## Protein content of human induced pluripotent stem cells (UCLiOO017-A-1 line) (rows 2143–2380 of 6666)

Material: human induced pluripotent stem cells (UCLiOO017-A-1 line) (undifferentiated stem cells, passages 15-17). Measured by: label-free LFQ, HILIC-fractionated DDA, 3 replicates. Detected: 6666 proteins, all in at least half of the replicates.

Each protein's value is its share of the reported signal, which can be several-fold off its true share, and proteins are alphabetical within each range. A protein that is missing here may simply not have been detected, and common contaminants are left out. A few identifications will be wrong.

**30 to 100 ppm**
AARSD1, Alanyl-tRNA editing protein Aarsd1
ABI2, Abl interactor 2
ACY1, Aminoacylase-1
ADRM1, Proteasomal ubiquitin receptor ADRM1
AFG2A, ATPase family gene 2 protein homolog A
AIMP2, Aminoacyl tRNA synthase complex-interacting multifunctional protein 2
AKAP1, A-kinase anchor protein 1, mitochondrial
AKAP8L, A-kinase anchor protein 8-like
ALDH3A2, Aldehyde dehydrogenase family 3 member A2
ANAPC5, Anaphase-promoting complex subunit 5
ANKFY1, Rabankyrin-5
AP2M1, AP-2 complex subunit mu
ARG2, Arginase-2, mitochondrial
ARHGEF1, Rho guanine nucleotide exchange factor 1
ATG3, Ubiquitin-like-conjugating enzyme ATG3
BAG2, BAG family molecular chaperone regulator 2
BCR, Breakpoint cluster region protein
CAB39, Calcium-binding protein 39
CALB1, Calbindin
CC2D1A, Coiled-coil and C2 domain-containing protein 1A
CCDC88A, Girdin
CCDC9, Coiled-coil domain-containing protein 9
CCNK, Cyclin-K
CD276, CD276 antigen
CDC27, Cell division cycle protein 27 homolog
CDC40, Pre-mRNA-processing factor 17
CDCA2, Cell division cycle-associated protein 2
CDK13, Cyclin-dependent kinase 13
CEP131, Centrosomal protein of 131 kDa
CEP85, Centrosomal protein of 85 kDa
CHAF1A, Chromatin assembly factor 1 subunit A
CHCHD3, MICOS complex subunit MIC19
CHD2, Chromodomain-helicase-DNA-binding protein 2
CLNS1A, Methylosome subunit pICln
CLTB, Clathrin light chain B
CNOT10, CCR4-NOT transcription complex subunit 10
CNPY3, Protein canopy homolog 3
COMT, Catechol O-methyltransferase
CORO1B, Coronin-1B
CPNE3, Copine-3
CTBP1, C-terminal-binding protein 1
CTTNBP2NL, CTTNBP2 N-terminal-like protein
CUL2, Cullin-2
CWC22, Pre-mRNA-splicing factor CWC22 homolog
CYB5B, Cytochrome b5 type B
CYC1, Cytochrome c1, heme protein, mitochondrial
DAPK1, Death-associated protein kinase 1
DAXX, Death domain-associated protein 6
DCUN1D5, DCN1-like protein 5
DDRGK1, DDRGK domain-containing protein 1
DHX37, Probable ATP-dependent RNA helicase DHX37
DHX57, Putative ATP-dependent RNA helicase DHX57
DHX8, ATP-dependent RNA helicase DHX8
DIAPH3, Protein diaphanous homolog 3
DICER1, Endoribonuclease Dicer
DMAC1, Distal membrane-arm assembly complex protein 1
DNAJB1, DnaJ homolog subfamily B member 1
DNAJC10, DnaJ homolog subfamily C member 10
DPH5, Diphthine methyl ester synthase
DYSF, Dysferlin
ECHDC1, Ethylmalonyl-CoA decarboxylase
ECI2, Enoyl-CoA delta isomerase 2
ECT2, Protein ECT2
EHD4, EH domain-containing protein 4
EIF4G3, Eukaryotic translation initiation factor 4 gamma 3
ELOA, Elongin-A
ENY2, Transcription and mRNA export factor ENY2
FADS1, Acyl-CoA (8-3)-desaturase
FAHD2A, Oxaloacetate tautomerase FAHD2A, mitochondrial
FAM118B, Protein FAM118B
FANCD2, Fanconi anemia group D2 protein
FAR1, Fatty acyl-CoA reductase 1
FDXR, NADPH:adrenodoxin oxidoreductase, mitochondrial
FGD4, FYVE, RhoGEF and PH domain-containing protein 4
FOXRED1, FAD-dependent oxidoreductase domain-containing protein 1
FTO, Alpha-ketoglutarate-dependent dioxygenase FTO
GCC2, GRIP and coiled-coil domain-containing protein 2
GCLC, Glutamate--cysteine ligase catalytic subunit
GFUS, GDP-L-fucose synthase
GLB1, Beta-galactosidase
GNL3L, Guanine nucleotide-binding protein-like 3-like protein
GOLGA4, Golgin subfamily A member 4
GPHN, Gephyrin
GPX1, Glutathione peroxidase 1
GRAMD1A, Protein Aster-A
GRSF1, G-rich sequence factor 1
GTF3C2, General transcription factor 3C polypeptide 2
H1-10, Histone H1.10
HAUS6, HAUS augmin-like complex subunit 6
HDGFL3, Hepatoma-derived growth factor-related protein 3
HIBCH, 3-hydroxyisobutyryl-CoA hydrolase, mitochondrial
HMOX1, Heme oxygenase 1
HMOX2, Heme oxygenase 2
HPDL, 4-hydroxyphenylpyruvate dioxygenase-like protein
HSPBP1, Hsp70-binding protein 1
ILVBL, 2-hydroxyacyl-CoA lyase 2
IMP4, U3 small nucleolar ribonucleoprotein protein IMP4
ITGB5, Integrin beta-5
KIDINS220, Kinase D-interacting substrate of 220 kDa
KIF23, Kinesin-like protein KIF23
KPNA1, Importin subunit alpha-5
KPNA3, Importin subunit alpha-4
KRAS, GTPase KRas
LAMA5, Laminin subunit alpha-5
LEMD2, LEM domain-containing protein 2
LRWD1, Leucine-rich repeat and WD repeat-containing protein 1
LUC7L3, Luc7-like protein 3
LYPLA1, Acyl-protein thioesterase 1
MAK16, Protein MAK16 homolog
MAP2K1, Dual specificity mitogen-activated protein kinase kinase 1
MCM3AP, Germinal-center associated nuclear protein
MEAK7, MTOR-associated protein MEAK7
METAP1, Methionine aminopeptidase 1
METTL16, RNA N(6)-adenosine-methyltransferase METTL16
MGME1, Mitochondrial genome maintenance exonuclease 1
MIS18BP1, Mis18-binding protein 1
MIX23, Protein MIX23
MMUT, Methylmalonyl-CoA mutase, mitochondrial
MPI, Mannose-6-phosphate isomerase
MRPL38, Large ribosomal subunit protein mL38
MRPL43, Large ribosomal subunit protein mL43
MRPL44, Large ribosomal subunit protein mL44
MRPL45, Large ribosomal subunit protein mL45
MRPS35, Small ribosomal subunit protein mS35
MRTO4, mRNA turnover protein 4 homolog
MSI1, RNA-binding protein Musashi homolog 1
MXRA7, Matrix-remodeling-associated protein 7
MYEF2, Myelin expression factor 2
NAXE, NAD(P)H-hydrate epimerase
NCBP2, Nuclear cap-binding protein subunit 2
NDUFA5, NADH dehydrogenase [ubiquinone] 1 alpha subcomplex subunit 5
NDUFA7, NADH dehydrogenase [ubiquinone] 1 alpha subcomplex subunit 7
NDUFAF2, NADH dehydrogenase [ubiquinone] 1 alpha subcomplex assembly factor 2
NELFB, Negative elongation factor B
NEMF, Ribosome quality control complex subunit NEMF
NOA1, Nitric oxide-associated protein 1
NOC4L, Nucleolar complex protein 4 homolog
NOL9, Polynucleotide 5'-hydroxyl-kinase NOL9
NPC2, NPC intracellular cholesterol transporter 2
NRBP1, Nuclear receptor-binding protein
NUDT1, Oxidized purine nucleoside triphosphate hydrolase
NUP188, Nucleoporin NUP188
NUP88, Nuclear pore complex protein Nup88
NUSAP1, Nucleolar and spindle-associated protein 1
OBSL1, Obscurin-like protein 1
OSGEP, tRNA N6-adenosine threonylcarbamoyltransferase
PANK4, 4'-phosphopantetheine phosphatase
PC, Pyruvate carboxylase, mitochondrial
PDPR, Pyruvate dehydrogenase phosphatase regulatory subunit, mitochondrial
PEX5, Peroxisomal targeting signal 1 receptor
PFDN1, Prefoldin subunit 1
PHLPP1, PH domain leucine-rich repeat-containing protein phosphatase 1
PIK3R4, Phosphoinositide 3-kinase regulatory subunit 4
PINX1, PIN2/TERF1-interacting telomerase inhibitor 1
PITPNA, Phosphatidylinositol transfer protein alpha isoform
PKN1, Serine/threonine-protein kinase N1
PKN2, Serine/threonine-protein kinase N2
PLEKHG3, Pleckstrin homology domain-containing family G member 3
PLXNA1, Plexin-A1
POLR3C, DNA-directed RNA polymerase III subunit RPC3
POMP, Proteasome maturation protein
PPIL4, Peptidyl-prolyl cis-trans isomerase-like 4
PPM1B, Protein phosphatase 1B
PRKACB, cAMP-dependent protein kinase catalytic subunit beta
PRKAR1A, cAMP-dependent protein kinase type I-alpha regulatory subunit
PRRC1, Protein PRRC1
PSMD14, 26S proteasome non-ATPase regulatory subunit 14
PSME2, Proteasome activator complex subunit 2
PSMG1, Proteasome assembly chaperone 1
PTGES2, Prostaglandin E synthase 2
PTPN14, Tyrosine-protein phosphatase non-receptor type 14
PTRH2, Peptidyl-tRNA hydrolase 2, mitochondrial
PWP2, Periodic tryptophan protein 2 homolog
PYCARD, Apoptosis-associated speck-like protein containing a CARD
QDPR, Dihydropteridine reductase
QTRT2, Queuine tRNA-ribosyltransferase accessory subunit 2
RAB5C, Ras-related protein Rab-5C
RAP1GDS1, Rap1 GTPase-GDP dissociation stimulator 1
RBBP5, Retinoblastoma-binding protein 5
RBM15B, Putative RNA-binding protein 15B
RBM34, RNA-binding protein 34
RCN3, Reticulocalbin-3
REPS1, RalBP1-associated Eps domain-containing protein 1
RNF2, E3 ubiquitin-protein ligase RING2
RPL7L1, Ribosomal protein uL30-like
RPS17, Small ribosomal subunit protein eS17
RRP7A, Ribosomal RNA-processing protein 7 homolog A
RRP9, U3 small nucleolar RNA-interacting protein 2
RSU1, Ras suppressor protein 1
S100A13, Protein S100-A13
SCCPDH, Saccharopine dehydrogenase-like oxidoreductase
SCP2, Sterol carrier protein 2
SDF2L1, Stromal cell-derived factor 2-like protein 1
SEMA4B, Semaphorin-4B
SGPL1, Sphingosine-1-phosphate lyase 1
SKIC2, Superkiller complex protein 2
SLC7A5, Large neutral amino acids transporter small subunit 1
SMAD4, Mothers against decapentaplegic homolog 4
SNX1, Sorting nexin-1
SNX27, Sorting nexin-27
SNX3, Sorting nexin-3
SNX9, Sorting nexin-9
SPC25, Kinetochore protein Spc25
SPCS1, Signal peptidase complex subunit 1
SPECC1, Cytospin-B
SQSTM1, Sequestosome-1
SREK1, Splicing regulatory glutamine/lysine-rich protein 1
SRP9, Signal recognition particle 9 kDa protein
STAG2, Cohesin subunit SA-2
STAM, Signal transducing adapter molecule 1
STAT5B, Signal transducer and activator of transcription 5B
TANC1, Protein TANC1
TCF7L1, Transcription factor 7-like 1
TFIP11, Tuftelin-interacting protein 11
TIMELESS, Protein timeless homolog
TM9SF4, Transmembrane 9 superfamily member 4
TOMM20, Mitochondrial import receptor subunit TOM20 homolog
TOR1AIP1, Torsin-1A-interacting protein 1
TRIP13, Pachytene checkpoint protein 2 homolog
TTC4, Tetratricopeptide repeat protein 4
UBR2, E3 ubiquitin-protein ligase UBR2
UPF2, Regulator of nonsense transcripts 2
USP15, Ubiquitin carboxyl-terminal hydrolase 15
USP22, Ubiquitin carboxyl-terminal hydrolase 22
USP36, Ubiquitin carboxyl-terminal hydrolase 36
USP47, Ubiquitin carboxyl-terminal hydrolase 47
VBP1, Prefoldin subunit 3
VIRMA, Protein virilizer homolog
VPS16, Vacuolar protein sorting-associated protein 16 homolog
WBP4, WW domain-binding protein 4
XAB2, Pre-mRNA-splicing factor SYF1
XPO4, Exportin-4
YARS2, Tyrosine--tRNA ligase, mitochondrial
YTHDC1, YTH domain-containing protein 1
ZNF106, Zinc finger protein 106
ZNF219, Zinc finger protein 219
ZNF512, Zinc finger protein 512
ZNF593, Zinc finger protein 593